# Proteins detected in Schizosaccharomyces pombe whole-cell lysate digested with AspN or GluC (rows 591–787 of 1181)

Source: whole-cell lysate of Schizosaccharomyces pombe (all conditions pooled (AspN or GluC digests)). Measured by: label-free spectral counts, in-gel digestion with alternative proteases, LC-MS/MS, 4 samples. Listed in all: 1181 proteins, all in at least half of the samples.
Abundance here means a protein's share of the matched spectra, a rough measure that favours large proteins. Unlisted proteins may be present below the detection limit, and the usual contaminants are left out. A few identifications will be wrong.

rix1 Pre-rRNA-processing protein rix1 [0.042%]
SPCP1E11.10 Ankyrin repeat-containing protein P1E11.10 [0.041%, seen in 3 of 4]
grx5 Monothiol glutaredoxin-5, mitochondrial [0.04%, seen in 3 of 4]
cam2 Myosin 1 light chain cam2 [0.04%, seen in 3 of 4]
scs22 Vesicle-associated membrane protein-associated protein scs22 [0.04%]
rvb2 RuvB-like helicase 2 [0.04%]
plb2 Probable lysophospholipase 2 [0.04%]
SPBC12C2.04 Uncharacterized protein C12C2.04 [0.04%]
hem1 5-aminolevulinate synthase, mitochondrial [0.04%, seen in 2 of 4]
rps1901 Small ribosomal subunit protein eS19A [0.04%, seen in 2 of 4]
SPAC3H1.05 Probable CAAX prenyl protease 1 [0.04%, seen in 2 of 4]
rps602 Small ribosomal subunit protein eS6B [0.04%]
ucp8 UBA domain-containing protein 8 [0.04%]
SPAP11E10.01 Uncharacterized protein P11E10.01 [0.04%, seen in 3 of 4]
rpl2701 Large ribosomal subunit protein eL27A [0.039%]
dre2 Fe-S cluster assembly protein dre2 [0.039%, seen in 3 of 4]
ubx3 UBX domain-containing protein 3 [0.039%]
pre10 Probable proteasome subunit alpha type-7 [0.038%]
nup211 Nucleoporin nup211 [0.038%]
dis2 Serine/threonine-protein phosphatase PP1-1 [0.038%]
gdi1 Probable secretory pathway GDP dissociation inhibitor 1 [0.038%]
rpl2001 Large ribosomal subunit protein eL20A [0.038%]
ecm33 Cell wall protein ecm33 [0.038%]
SPBC36B7.08c Putative nucleosome assembly protein C36B7.08c [0.037%]
apl4 AP-1 complex subunit gamma-1 [0.037%, seen in 3 of 4]
SPCC550.11 Probable importin c550.11 [0.037%]
SPAC26A3.11 Hydrolase C26A3.11 [0.037%]
lcf2 Long-chain-fatty-acid--CoA ligase 2 [0.037%]
cho2 Phosphatidylethanolamine N-methyltransferase [0.037%]
nop2 25S rRNA (cytosine-C(5))-methyltransferase nop2 [0.037%]
mia40 Mitochondrial intermembrane space import and assembly protein 40 [0.037%]
rpl2501 Large ribosomal subunit protein uL23A [0.037%]
SPAC3A11.10c Uncharacterized dipeptidase C3A11.10c [0.037%]
sec13 Protein transport protein sec13 [0.037%]
SPCC962.01 Uncharacterized protein C962.01 [0.037%]
rpa2 Probable DNA-directed RNA polymerase I subunit RPA2 [0.037%]
spp27 Upstream activation factor subunit spp27 [0.036%]
SPAC922.04 Uncharacterized protein C922.04 [0.036%]
wrs1 Tryptophan--tRNA ligase, cytoplasmic [0.036%, seen in 3 of 4]
cka1 Casein kinase II subunit alpha [0.036%, seen in 3 of 4]
SPAC24C9.08 Uncharacterized carboxypeptidase C24C9.08 [0.036%, seen in 3 of 4]
rpl1701 Large ribosomal subunit protein uL22A [0.035%]
emc1 ER membrane protein complex subunit 1 [0.035%, seen in 3 of 4]
pho4 Thiamine-repressible acid phosphatase pho4 [0.035%]
bio2 Biotin synthase [0.035%]
spj1 DnaJ-related protein spj1 [0.035%]
erg26 Sterol-4-alpha-carboxylate 3-dehydrogenase erg26, decarboxylating [0.035%]
str3 Cystathionine beta-lyase [0.035%]
ptr2 Probable peptide transporter ptr2 [0.035%]
rpn10 26S proteasome regulatory subunit rpn10 [0.035%]
rpl803 Large ribosomal subunit protein uL2C [0.035%]
ssr1 SWI/SNF and RSC complexes subunit ssr1 [0.035%]
aro7 Chorismate mutase [0.035%]
kex1 Pheromone-processing carboxypeptidase kex1 [0.035%]
SPBC725.01 Aspartate aminotransferase, mitochondrial [0.035%]
SPBC1539.07c Probable S-(hydroxymethyl)glutathione dehydrogenase 1 [0.035%, seen in 3 of 4]
rrp5 rRNA biogenesis protein rrp5 [0.035%, seen in 3 of 4]
cdc15 Cell division control protein 15 [0.035%, seen in 2 of 4]
spm2 Ubiquitin-conjugating enzyme spm2 [0.035%, seen in 2 of 4]
gtb1 Glucosidase 2 subunit beta [0.035%]
SPCC830.10 Inosine triphosphate pyrophosphatase [0.035%]
SPCC1827.02c Probable choline-phosphate cytidylyltransferase [0.034%, seen in 3 of 4]
glo3 ADP-ribosylation factor GTPase-activating protein glo3 [0.034%]
nop58 Nucleolar protein 58 [0.034%]
tpr1 Tetratricopeptide repeat protein 1 [0.034%]
ura5 Orotate phosphoribosyltransferase [0.034%]
bdf1 SWR1 complex bromodomain subunit bdf1 [0.034%, seen in 3 of 4]
rpl14 Large ribosomal subunit protein eL14 [0.034%]
glo1 Lactoylglutathione lyase [0.034%]
SPCC663.09c Uncharacterized oxidoreductase C663.09c [0.034%]
slt1 Protein slt1 [0.034%, seen in 3 of 4]
vph1 V-type proton ATPase subunit a [0.034%]
not1 General negative regulator of transcription subunit 1 [0.033%, seen in 2 of 4]
SPBC16A3.02c Zinc-type alcohol dehydrogenase-like protein C16A3.02c [0.033%, seen in 2 of 4]
ssp2 SNF1-like protein kinase ssp2 [0.033%, seen in 2 of 4]
vma5 V-type proton ATPase subunit C [0.033%, seen in 2 of 4]
rps1801 Small ribosomal subunit protein uS13A [0.033%, seen in 2 of 4]
rps23 Small ribosomal subunit protein uS12A [0.033%, seen in 2 of 4]
isp6 Sexual differentiation process putative subtilase-type proteinase isp6 [0.033%, seen in 2 of 4]
rps2401 Small ribosomal subunit protein eS24A [0.033%, seen in 2 of 4]
zrt1 Zinc-regulated transporter 1 [0.033%, seen in 2 of 4]
ogm2 Dolichyl-phosphate-mannose--protein mannosyltransferase 2 [0.033%, seen in 2 of 4]
SPCC550.15c Cytoplasmic 60S subunit biogenesis factor SPCC550.15c [0.033%]
dpm1 Dolichol-phosphate mannosyltransferase [0.033%, seen in 3 of 4]
swi6 Chromatin-associated protein swi6 [0.033%]
SPBC800.12c Uncharacterized ubiquitin-like protein C800.12c [0.033%]
bag102 BAG family molecular chaperone regulator 1B [0.033%]
SPBC13G1.02 Probable mannose-1-phosphate guanyltransferase [0.033%]
tif452 Eukaryotic translation initiation factor 4E-2 [0.033%]
cyc1 Cytochrome c [0.033%]
rpl29 Large ribosomal subunit protein eL29 [0.033%]
dph1 Deubiquitination-protection protein dph1 [0.033%, seen in 3 of 4]
SPBC23E6.06c 3,4-dihydroxy-2-butanone 4-phosphate synthase [0.032%, seen in 3 of 4]
SPBC365.11 GRIP and coiled-coil domain-containing protein C365.11 [0.032%, seen in 3 of 4]
tum1 Probable 3-mercaptopyruvate sulfurtransferase [0.032%, seen in 3 of 4]
SPBC776.07 Mitochondrial acidic protein mam33 [0.032%, seen in 3 of 4]
SPAC9E9.04 Uncharacterized protein C9E9.04 [0.032%, seen in 3 of 4]
rpl3202 Large ribosomal subunit protein eL32A [0.032%, seen in 3 of 4]
nhp6 Non-histone chromosomal protein 6 [0.032%, seen in 3 of 4]
gdp1 Guanosine-diphosphatase [0.032%, seen in 3 of 4]
ypt2 GTP-binding protein ypt2 [0.031%, seen in 3 of 4]
SPAC31G5.05c Ribulose-phosphate 3-epimerase [0.031%]
SPAC1527.03 Uncharacterized HTH La-type RNA-binding protein C1527.03 [0.031%]
rpl3401 Large ribosomal subunit protein eL34A [0.031%]
SPCC1672.03c Probable guanine deaminase [0.031%]
tim44 Mitochondrial import inner membrane translocase subunit tim44 [0.031%]
yta12 Mitochondrial inner membrane m-AAA protease component yta12 [0.031%]
nop56 Nucleolar protein 56 [0.031%, seen in 3 of 4]
ndk1 Nucleoside diphosphate kinase [0.031%]
sec28 Probable coatomer subunit epsilon [0.031%]
isn1 IMP-specific 5'-nucleotidase 1 [0.031%, seen in 3 of 4]
sec231 Protein transport protein sec23-1 [0.031%, seen in 3 of 4]
kap104 Importin subunit beta-2 [0.031%]
ach1 Acetyl-CoA hydrolase [0.031%]
qcr2 Cytochrome b-c1 complex subunit 2, mitochondrial [0.031%]
cys11 Cysteine synthase 1 [0.031%, seen in 3 of 4]
pus1 tRNA pseudouridine synthase 1 [0.031%, seen in 3 of 4]
eif3m Eukaryotic translation initiation factor 3 subunit M [0.031%]
arc1 Actin-related protein 2/3 complex subunit 1 [0.031%]
pub1 E3 ubiquitin-protein ligase pub1 [0.031%]
SPCC553.10 Uncharacterized protein C553.10 [0.031%]
rps27 Small ribosomal subunit protein eS27 [0.031%, seen in 3 of 4]
idi1 Isopentenyl-diphosphate delta-isomerase [0.031%, seen in 3 of 4]
qcr7 Cytochrome b-c1 complex subunit 7 [0.031%]
SPBC660.15 Uncharacterized RNA-binding protein C660.15 [0.031%, seen in 3 of 4]
SPBC29A10.16c Probable cytochrome b5 1 [0.031%]
SPCC737.06c Putative glutamate--cysteine ligase regulatory subunit [0.031%]
brx1 Ribosome biogenesis protein brx1 [0.031%]
sec17 Probable vesicular-fusion protein sec17 homolog [0.031%]
mug35 Meiotically up-regulated gene 35 protein [0.031%]
aes1 Antisense-enhancing sequence 1 [0.031%]
rpl2802 Large ribosomal subunit protein uL15A [0.031%]
cdc4 Myosin regulatory light chain cdc4 [0.03%]
fmo1 Thiol-specific monooxygenase [0.03%]
rpl2401 Large ribosomal subunit protein eL24A [0.03%]
tif224 Translation initiation factor eIF2B subunit delta [0.029%]
cut15 Importin subunit alpha-1 [0.029%]
rps2201 Small ribosomal subunit protein uS8A [0.029%]
SPAC16C9.02c S-methyl-5'-thioadenosine phosphorylase [0.029%]
iws1 Transcription factor iws1 [0.029%, seen in 3 of 4]
rps2601 Small ribosomal subunit protein eS26A [0.029%]
rpl15 Large ribosomal subunit protein eL15A [0.029%]
gsk3 Protein kinase gsk3 [0.029%]
ptf1 Pdp3-interacting factor 1 [0.029%]
SPAC1687.21 Probable phosphatase C1687.21 [0.029%]
hem12 Uroporphyrinogen decarboxylase [0.029%]
spt6 Transcription elongation factor spt6 [0.029%, seen in 3 of 4]
pob3 FACT complex subunit pob3 [0.029%]
SPAC4H3.01 Uncharacterized J domain-containing protein C4H3.01 [0.029%]
fes1 Hsp70 nucleotide exchange factor fes1 [0.029%]
ade4 Amidophosphoribosyltransferase [0.029%]
rki1 Ribose-5-phosphate isomerase [0.029%]
SPBC543.02c DnaJ homolog subfamily C member 7 homolog [0.029%]
rps1702 Small ribosomal subunit protein eS17B [0.028%, seen in 2 of 4]
aah3 Alpha-amylase 3 [0.028%, seen in 2 of 4]
alt1 Putative alanine aminotransferase [0.028%, seen in 2 of 4]
mrpl12 Large ribosomal subunit protein bL12m [0.027%, seen in 2 of 4]
SPAC22A12.14c BSD domain-containing protein C22A12.14c [0.027%, seen in 2 of 4]
SPBC11C11.06c Uncharacterized protein C11C11.06c [0.027%, seen in 2 of 4]
rpp202 Large ribosomal subunit protein P2B [0.027%, seen in 2 of 4]
rps2602 Small ribosomal subunit protein eS26B [0.026%, seen in 2 of 4]
SPBC2A9.09 Phosducin-like protein C2A9.09 [0.026%, seen in 3 of 4]
arc2 Actin-related protein 2/3 complex subunit 2 [0.026%]
taf12 SAGA complex/transcription factor TFIID complex subunit Taf12 [0.026%, seen in 2 of 4]
coy1 Protein CASP [0.026%, seen in 2 of 4]
ypt5 GTP-binding protein ypt5 [0.026%, seen in 2 of 4]
SPBC1198.05 Guanylate kinase [0.026%, seen in 2 of 4]
gpx1 Glutathione peroxidase-like peroxiredoxin gpx1 [0.026%, seen in 2 of 4]
mlo1 Protein mlo1 [0.026%, seen in 2 of 4]
nhp2 H/ACA ribonucleoprotein complex subunit nhp2 [0.026%, seen in 2 of 4]
SPBC1773.06c Zinc-type alcohol dehydrogenase-like protein C1773.06c [0.026%]
SPAP8A3.03 Uncharacterized zinc transporter P8A3.03 [0.026%, seen in 3 of 4]
mnn9 Mannan polymerase complex subunit mnn9 [0.026%, seen in 3 of 4]
ofd1 Prolyl 3,4-dihydroxylase ofd1 [0.026%]
sui1 Protein translation factor sui1 [0.026%]
trm1 tRNA (guanine(26)-N(2))-dimethyltransferase [0.026%]
SPAC25B8.10 Uncharacterized methyltransferase-like C25B8.10 [0.026%]
pir2 NURS complex subunit pir2 [0.026%]
SPCC663.08c Uncharacterized oxidoreductase C663.08c [0.026%]
prp39 Pre-mRNA-processing factor 39 [0.026%, seen in 3 of 4]
fsf1 Sideroflexin fsf1 [0.026%]
mvd1 Diphosphomevalonate decarboxylase [0.026%]
ubp6 Ubiquitin carboxyl-terminal hydrolase 6 [0.026%]
mbf1 Multiprotein-bridging factor 1 [0.026%]
SPAC26H5.09c Uncharacterized oxidoreductase C26H5.09c [0.026%]
arm1 N-terminal acetyltransferase B complex subunit arm1 [0.026%]
gma12 Alpha-1,2-galactosyltransferase [0.025%, seen in 3 of 4]
ncb2 Negative cofactor 2 complex subunit beta [0.025%]
tfg3 Transcription initiation factor TFIID subunit 14 [0.025%]
tfs1 Transcription elongation factor S-II [0.025%]
trp4 Anthranilate phosphoribosyltransferase [0.025%]
SPBC354.07c Oxysterol-binding protein homolog C354.07c [0.024%]
SPBC1E8.05 Uncharacterized serine-rich protein C1E8.05 [0.024%]
hem2 Delta-aminolevulinic acid dehydratase [0.024%]
ost1 Dolichyl-diphosphooligosaccharide--protein glycosyltransferase subunit 1 [0.024%]
has1 ATP-dependent RNA helicase has1 [0.024%]
rpl1601 Large ribosomal subunit protein uL13B [0.024%]